Title: CTNND1 (Catenin delta 1), Macaca fascicularis

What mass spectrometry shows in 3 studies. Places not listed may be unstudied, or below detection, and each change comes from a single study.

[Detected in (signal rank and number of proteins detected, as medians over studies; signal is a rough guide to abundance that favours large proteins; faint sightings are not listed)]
- cerebral cortex — no. 1200 of 5300 (1 study)
- liver — no. 1200 of 4300 (1 study)
- spinal cord — no. 1600 of 5200 (1 study)

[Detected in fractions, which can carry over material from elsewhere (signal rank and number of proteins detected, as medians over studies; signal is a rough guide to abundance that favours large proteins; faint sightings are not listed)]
- cerebral cortex, synaptosomes — no. 1100 of 7900 (1 study)